# Gallus gallus ELAC2, Zinc phosphodiesterase ELAC protein 2 [A0A8V1ANQ0]

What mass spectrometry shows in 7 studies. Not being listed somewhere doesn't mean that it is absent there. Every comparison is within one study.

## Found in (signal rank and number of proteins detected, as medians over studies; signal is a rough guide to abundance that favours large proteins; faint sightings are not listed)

- DT40 cells  #1400 of 5100 (2 studies, 1100 to 1800)
- midbrain  #2400 of 5800 (1 study)
- bursa of Fabricius (Gallus gallus with Reticuloendotheliosis virus)  #2800 of 5600 (1 study)
- chondrogenic micromass culture  #3200 of 5900 (1 study)
- liver  #3400 of 5300 (1 study)
- brain  #4200 of 6300 (1 study)

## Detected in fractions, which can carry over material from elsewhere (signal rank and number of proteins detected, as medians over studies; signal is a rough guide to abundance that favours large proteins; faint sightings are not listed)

- DT40 cells, chromatin  #620 of 4200 (1 study)